== Zea mays LOC100194385, Xylose isomerase ==

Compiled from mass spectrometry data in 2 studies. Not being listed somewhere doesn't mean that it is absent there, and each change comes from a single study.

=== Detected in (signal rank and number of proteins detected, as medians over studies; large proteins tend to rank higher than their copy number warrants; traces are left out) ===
root; rank 1400 of 2200 (1 study)

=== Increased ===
PEG osmotic stress vs control in tolerant line [leaves of popcorn maize seedlings of the osmotic-tolerant inbred line 1824-2]: 2.2x (n=3)
PEG osmotic stress vs control in sensitive line [leaves of popcorn maize seedlings of the osmotic-sensitive inbred line 1877-3]: 3.1x (n=3)